Prespore-specific transcriptional regulator RsfA (rsfA) in Bacillus subtilis [P39650]

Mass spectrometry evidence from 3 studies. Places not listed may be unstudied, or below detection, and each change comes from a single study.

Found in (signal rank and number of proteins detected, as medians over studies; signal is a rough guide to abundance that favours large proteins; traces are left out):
- spores and germinating cells — #650 of 1500 (1 study)

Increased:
- 60 min at 54 °C vs before heat shock, wild type, in Bacillus subtilis cultures grown in LB medium at 37 °C: quantified only in WT 60 min (n=3)
- 20 h vs 8 h of biofilm growth, in pellicle biofilm of Bacillus subtilis NCIB 3610: 2.7× (n=3)